Arabidopsis thaliana MPPalpha1, Probable mitochondrial-processing peptidase subunit alpha-1, mitochondrial

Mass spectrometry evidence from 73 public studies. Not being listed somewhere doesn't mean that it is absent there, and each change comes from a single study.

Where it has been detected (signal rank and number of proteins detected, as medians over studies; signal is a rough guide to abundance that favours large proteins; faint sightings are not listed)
cell suspension culture | no. 110 of 4800 (1 study)
leaf epidermis | no. 100 of 3700 (1 study)
leaf epidermis (Arabidopsis thaliana with Fusarium graminearum) | no. 130 of 3600 (1 study)
root | no. 200 of 4800 (7 studies, 140 to 580)
cultured cells | no. 200 of 3500 (3 studies, 71 to 310)
whole plant | no. 390 of 4600 (5 studies, 270 to 550)
mature pollen | no. 380 of 3700 (1 study)
seedling | no. 420 of 3800 (20 studies, middle half 320 to 520)
shoot | no. 500 of 4100 (6 studies, 280 to 960)
leaf | no. 410 of 2500 (15 studies, middle half 330 to 570)
seed | no. 550 of 4400 (2 studies, 480 to 620)
dry seed | no. 520 of 2800 (1 study)
rosette | no. 650 of 3800 (3 studies, 550 to 880)
seedling (Arabidopsis thaliana with Actinacidiphila cocklensis) | no. 550 of 2400 (1 study)
seedling (Arabidopsis thaliana with Actinacidiphila bryophytorum) | no. 590 of 2400 (1 study)
leaf trichomes | no. 410 of 940 (1 study)
embryo | no. 680 of 1900 (1 study)

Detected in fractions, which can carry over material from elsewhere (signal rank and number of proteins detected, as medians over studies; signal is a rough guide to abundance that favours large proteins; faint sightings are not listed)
root, plasma membrane | no. 9 of 4800 (1 study)
pollen, mitochondria | no. 27 of 880 (1 study)
leaf, membranes | no. 140 of 2600 (1 study)
seed, polysomes | no. 240 of 5300 (1 study)
chloroplasts | no. 210 of 3700 (1 study)
inflorescence, nuclei-enriched extract | no. 300 of 3200 (1 study)
leaf, cell wall | no. 270 of 2300 (1 study)
shoot, thylakoids | no. 400 of 2600 (1 study)
leaf, thylakoid membranes | no. 280 of 1100 (3 studies, 170 to 310)
cell suspension culture, soluble fraction | no. 690 of 6000 (1 study)
seed, monosomes | no. 1800 of 6300 (1 study)

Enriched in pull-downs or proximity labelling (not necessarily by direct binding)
mitochondria from flower buds of Arabidopsis thaliana expressing the IMTACT construct | IMTACT affinity-purified vs crude mitochondrial fraction, flower buds | 2.1× (n=4)
anti-GFP pull-downs from three-week-old Arabidopsis thaliana plants | SWP73A-YFP pull-down vs YFP-only control | 2.4× (n=6)
anti-GFP pull-downs from three-week-old Arabidopsis thaliana plants | SWP73B-YFP pull-down vs YFP-only control | 2.4× (n=6)
anti-GFP pull-downs from three-week-old Arabidopsis thaliana plants | SWI3D-YFP pull-down vs YFP-only control | 2.6× (n=3)
streptavidin pull-downs of biotinylated proteins from Arabidopsis thaliana seedlings | Turbo-FMT pull-down vs Turbo-YFP pull-down | 7.7× (n=2)